Title: Biotinidase (Btd), Mus musculus

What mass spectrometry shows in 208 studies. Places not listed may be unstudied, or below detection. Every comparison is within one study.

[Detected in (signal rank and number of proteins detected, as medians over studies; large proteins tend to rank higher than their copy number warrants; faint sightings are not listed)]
* urine [no. 150 of 640 (3 studies, 130 to 170)]
* blood serum [no. 150 of 680 (4 studies, 130 to 200)]
* cerebrospinal fluid [no. 340 of 1500 (6 studies, 280 to 400)]
* blood plasma [no. 210 of 490 (15 studies, middle half 190 to 220)]
* ascites [no. 410 of 1500 (2 studies, 230 to 580)]
* seminal vesicle fluid [no. 250 of 530 (2 studies, 110 to 390)]
* afferent mesenteric lymph [no. 200 of 330 (1 study)]
* amniotic fluid [no. 260 of 530 (1 study)]
* synovial fluid [no. 590 of 2000 (1 study)]
* blood plasma (Mus musculus with Candida albicans) [no. 310 of 450 (1 study)]
* bronchoalveolar lavage fluid [no. 1100 of 1900 (2 studies, 520 to 1600)]
* B cells [no. 2200 of 7500 (1 study)]
* liver sinusoidal endothelial cells [no. 2100 of 6500 (1 study)]
* spinal cord stem cell cultures [no. 2300 of 7700 (1 study)]
* liver [no. 2100 of 5300 (62 studies, middle half 1800 to 2600)]
* brain endothelial cells [no. 2200 of 5500 (3 studies, 2000 to 2400)]
* subcutaneous adipose tissue [no. 2400 of 6200 (2 studies, 1100 to 3700)]
* gonadal adipose tissue [no. 2400 of 6400 (1 study)]
* jejunum [no. 2700 of 7600 (2 studies, 1700 to 3800)]
* kidney [no. 2400 of 5800 (17 studies, middle half 2000 to 2800)]
* visceral adipose tissue [no. 2500 of 6300 (2 studies, 1300 to 3700)]
* brown adipose tissue [no. 2400 of 5600 (6 studies, 2100 to 3900)]
* subcutaneous white adipose tissue [no. 2600 of 6100 (3 studies, 1900 to 2900)]
* kidney tubules [no. 2600 of 6100 (2 studies, 2600 to 2700)]
* hepatocytes [no. 2900 of 7100 (2 studies, 1900 to 3900)]
* primary hepatocytes [no. 2400 of 4900 (2 studies, 1700 to 3200)]
* epididymal white adipose tissue [no. 2900 of 6700 (2 studies, 2600 to 3200)]
* saliva [no. 1900 of 2700 (1 study)]
* gonadal white adipocytes [no. 3200 of 7600 (1 study)]
* liver endothelial cells [no. 2300 of 4100 (1 study)]
* dorsal root ganglion [no. 3300 of 7600 (2 studies, 1800 to 4800)]
* kidney glomerulus [no. 3600 of 8800 (1 study)]
* ovary [no. 3300 of 6900 (2 studies, 3100 to 3500)]
* astrocytes [no. 3300 of 6800 (2 studies)]
* γδT17 cells [no. 3100 of 6100 (1 study)]
* thoracic aorta [no. 3600 of 7900 (1 study)]
* glomeruli [no. 4000 of 9700 (1 study)]
* adipose tissue [no. 3400 of 6500 (1 study)]
* GT1-7 cells [no. 2600 of 3700 (1 study)]
* lung [no. 3900 of 8200 (6 studies, 1500 to 5700)]
* cardiomyocytes [no. 3300 of 5800 (2 studies, 2300 to 4200)]
* calvarial osteoblasts [no. 3000 of 4800 (1 study)]
* small intestine [no. 3600 of 6900 (1 study)]
* podocytes [no. 3800 of 7400 (1 study)]
* blood myeloid cells [no. 3500 of 6000 (1 study)]
* skin fibroblasts [no. 3400 of 5400 (1 study)]
* colon epithelial cells [no. 4000 of 7300 (2 studies, 3800 to 4300)]
* splenic red pulp macrophages [no. 3800 of 6400 (1 study)]
* microglia [no. 3700 of 6100 (4 studies, 2100 to 4100)]
* heart left ventricle [no. 3500 of 5100 (1 study)]
* embryonic fibroblasts [no. 4400 of 8200 (3 studies, 3400 to 5100)]
* mast cells [no. 3900 of 6600 (1 study)]
* colon [no. 4600 of 8800 (1 study)]
* stomach [no. 4400 of 8000 (2 studies, 4000 to 4800)]
* heart [no. 3700 of 5500 (3 studies, 3200 to 4800)]
* spleen [no. 4600 of 8200 (4 studies, 3900 to 5500)]
* thymus [no. 4500 of 7900 (2 studies, 3800 to 5200)]
* bone marrow [no. 4400 of 7600 (2 studies, 4200 to 4700)]
* testis [no. 4700 of 8400 (3 studies, 3800 to 5600)]
* cardiac outflow tract [no. 4100 of 6200 (1 study)]
* sciatic nerve [no. 4400 of 7000 (3 studies, 2900 to 4800)]
* bone marrow-derived macrophages [no. 4700 of 7800 (3 studies, 3400 to 5100)]
* CD4+ T cells [no. 4500 of 7100 (1 study)]
* hypothalamus [no. 4200 of 6000 (1 study)]
* intestine [no. 4800 of 7800 (2 studies, 4600 to 5100)]
* fibroblasts [no. 5200 of 7900 (1 study)]
* anterior presomitic mesoderm [no. 5300 of 7800 (1 study)]
* intestinal epithelial cells [no. 5100 of 7300 (1 study)]
* spinal cord macrophages [no. 5600 of 8400 (1 study)]
* brain [no. 6300 of 11000 (1 study)]
* somites [no. 5500 of 7800 (1 study)]
* mammary xenograft tumor (Homo sapiens with Mus musculus) [no. 5600 of 8100 (1 study)]
* hepatoma cells [no. 5800 of 8600 (1 study)]

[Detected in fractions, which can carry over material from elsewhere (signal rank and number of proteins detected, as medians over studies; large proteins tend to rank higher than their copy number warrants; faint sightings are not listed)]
* blood serum, glycoprotein enrichment [no. 83 of 600 (1 study)]
* Renca cells, extracellular vesicles [no. 150 of 840 (1 study)]
* blood serum, depleted of abundant proteins [no. 150 of 570 (1 study)]
* reprogrammed hepatocytes, culture medium [no. 350 of 1700 (1 study)]
* primary hepatocytes, culture medium [no. 460 of 2900 (1 study)]
* 8661 pancreatic cancer cells, culture medium [no. 490 of 2600 (1 study)]
* pancreatic cancer cells, culture medium [no. 650 of 2800 (1 study)]
* cancer-associated fibroblasts, culture medium [no. 850 of 3400 (1 study)]
* liver, membranes [no. 870 of 3500 (1 study)]
* 9091 pancreatic cancer cells, culture medium [no. 810 of 2700 (1 study)]
* liver, cytoplasm [no. 1400 of 6600 (1 study)]
* bone marrow, membranes [no. 2600 of 8900 (1 study)]

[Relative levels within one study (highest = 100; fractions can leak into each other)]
* liver 100, kidney 92, brain 36
* liver 100, kidney 89, gonadal adipose tissue 69, subcutaneous white adipose tissue 63, down to brain 13

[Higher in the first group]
* conditioned medium of lethally irradiated mouse 3T3-J2 fibroblast feeder cells; low-quality vs standard-quality feeder layer, medium at 16 h: 4.4× (n=3)
* B cells purified from lymph nodes of adult C57BL/6 mice; anti-IgM + anti-CD40 (40 h) vs naive: 2.1× (n=3)
* B cells purified from lymph nodes of adult C57BL/6 mice; anti-IgM + anti-CD40 + IL-4 (40 h) vs naive: 1.9× (n=3)
* B cells purified from lymph nodes of adult C57BL/6 mice; anti-IgM + IL-4 (40 h) vs naive: 1.6× (n=3)
* mouse Ba/F3 pro-B cells expressing JAK2 V617F; Ybx1 shRNA knockdown vs non-targeting shRNA: 1.7× (n=4)
* cytoplasmic fraction of bone marrow cells from INR leukemic mice co-cultured with bone marrow endothelial cells; Compound 27 Elovl1 inhibitor (5 days) vs vehicle: 1.7× (n=3)
* conditioned serum-free medium of differentiated C2C12 myotubes; insulin (10 nM, 6 h) vs untreated: 2× (n=5)
* mini-gut organoids grown from mouse Lgr5+ intestinal stem cells in Matrigel; differentiated enterocyte-like state (Wnt inhibition with IWP-2) vs crypt-like state (Wnt stimulation with CHIR99021): 2.9× (n=3)
* mini-gut organoids grown in Matrigel from mouse Lgr5+ intestinal stem cells; differentiated (Wnt inhibition, IWP-2) vs crypt-like (Wnt stimulation, CHIR99021): 2.7× (n=3)
* cultured mouse keratinocytes co-cultured with dermal fibroblasts; Foxn1 overexpression vs GFP control, both in normoxia: 3.2×
* cultured mouse keratinocytes co-cultured with dermal fibroblasts; Foxn1 overexpression vs GFP control, both in hypoxia: 4.4×
* liver of male C57BL/6 mice; NPLC0393 vs no NPLC0393, both with CCl4: 1.5× (n=3)
* liver of C57BL/6J mice; 4 weeks vs 1 week of age: 1.8× (n=10)
* cytoplasmic fraction of livers from 3-month-old C57BL/6 mice; hepatocyte-specific Atg7 knockout vs control: 1.9×
* cultured primary mouse mast cells; IL-4 and IL-33 vs untreated: 1.7× (n=4)
* cultured primary mouse mast cells; IgE, IL-4 and IL-33 vs untreated: 2.2× (n=4)
* pancreas of mice; cerulein-induced acute pancreatitis vs sham: 1.8× (n=6)
* sorted male germ cells from mouse testis; zygotene vs leptotene spermatocytes: quantified only in Zygotene (n=3)

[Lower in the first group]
* secreted proteins in concentrated culture supernatant of mouse 9091 pancreatic cancer cells; trametinib plus nintedanib (7 days) vs untreated: 1.5× (n=3)
* primary B cells from mouse lymph nodes; activated vs naive: 2.1× (n=3)
* mouse brain endothelial bEnd.3 cells; 5 uM corticosterone (24 h) vs medium control: 1.7× (n=5)
* blood plasma of C57BL/6 (Black) mice; 12 days after Trypanosoma brucei brucei infection vs before infection, in control Black mice: 1.7× (n=3)
* membrane fraction of bone marrow cells from INR leukemic mice co-cultured with bone marrow endothelial cells; Compound 27 Elovl1 inhibitor (7 days) vs vehicle: 1.7× (n=3)
* primary CD4+ T cells from mice transduced with an empty vector; CD3/CD28 activation for 48 h vs non-stimulated, empty vector: 1.6× (n=4)
* in vitro activated cytotoxic T lymphocytes from mouse, maintained in IL-2; Usp30 knockout vs wild type, IL-2 maintained: 1.7× (n=4)
* mouse embryonic fibroblasts and early iPSC colonies during reprogramming with Yamanaka factors; CYLD-deficient vs wild-type, day 3 of reprogramming: 2.1× (n=3)
* mouse embryonic fibroblasts and early iPSC colonies during reprogramming with Yamanaka factors; day 3 vs day 0 of reprogramming, CYLD-deficient: 3.4× (n=3)
* immortalized adult-derived mouse microglial (IMG) cells; LPS (24 h) vs untreated, in wild type cells: 1.7× (n=3)
* immortalized adult-derived mouse microglial (IMG) cells; LPS (24 h) vs untreated, in Kdm5b knockout cells: 1.8× (n=3)
* mitochondria isolated from liver of adult C3H/HeJ mice; DEN-induced tumor vs saline-treated liver: 1.5× (n=8)
* liver of BALB/c nude mice; SEKI melanoma xenograft cachexia vs tumour-free controls, females: 2.2× (n=2)
* liver of BALB/c nude mice; SEKI melanoma xenograft cachexia vs tumour-free controls, males: 1.5× (n=2)
* liver of male C57BL/6 mice; CCl4 vs olive oil control: 1.5× (n=3)
* liver of mice; HPRT1 DsiRNA lipid nanoparticles vs no lipid nanoparticles, LDLR knockout: 2× (n=3)
* livers of adult female mice after 24 h fasting; hepatocyte Tsc1 knockout vs wild type: 1.6× (n=4)
* livers of adult female mice after 24 h fasting; hepatocyte Tsc1 knockout with RagA GTP vs wild type: 1.8× (n=4)
* liver of mice; advanced NASH (fibrotic) vs normal: 2.1× (n=8)
* liver of mice; liver-specific Lonp1 knockout vs wild type: 2.3× (n=3)
* quiescent primary lung fibroblasts from mice, grown to confluence in culture; 32 °C vs 37 °C, both in 350 mOsm/l medium: 1.5× (n=2)
* mouse macrophages in culture; Neisseria OMVs (50 µg/mL, 24 h) vs PBS: 2.2× (n=3)
* mouse MBEC4 brain microvascular endothelial cells; low arginine vs normal arginine medium, both with DMSO: 2.4× (n=3)
* conditioned medium of cultured pancreatic cancer cells derived from KPCP mouse tumors; BB94 vs DMSO: 1.5× (n=3)
* urine of mice; IL-33 (day 12) vs PBS: 2.8× (n=3)
* in vitro-expanded IL-17-producing γδ T cells from mouse lymph nodes; IL-1β and IL-23 (psoriatic) vs IL-7 alone (homeostatic): 1.5× (n=12)

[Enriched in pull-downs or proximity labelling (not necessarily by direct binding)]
* lysosome immunoprecipitates from liver of adult mice; LysoTag (L+) lysosome IP vs control (L-) IP: 35× (n=3)

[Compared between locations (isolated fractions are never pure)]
* Mus musculus; isolated brain endothelial cells vs full brain tissue: 3.8× higher (n=4)
* Mus musculus; kidney vs brain: 2.5× higher (n=2)
* Mus musculus; liver vs brain: 2.8× higher (n=2)
* Mus musculus; lung vs kidney: quantified only in kidney (n=3)
* Mus musculus; pDC vs cDC1: 3.7× higher (n=4)
* Mus musculus; pDC vs cDC2: 2.1× higher (n=4)